Title: Neurospora crassa NCU09821 (Oxidoreductase) [Q7SCP6]

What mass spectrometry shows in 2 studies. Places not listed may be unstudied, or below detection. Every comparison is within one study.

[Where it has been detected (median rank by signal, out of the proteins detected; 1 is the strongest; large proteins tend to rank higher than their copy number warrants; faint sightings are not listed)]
  conidia | rank 220 of 3600 (1 study)
  cultured cells | rank 830 of 3600 (1 study)
  mycelium | rank 850 of 3600 (1 study)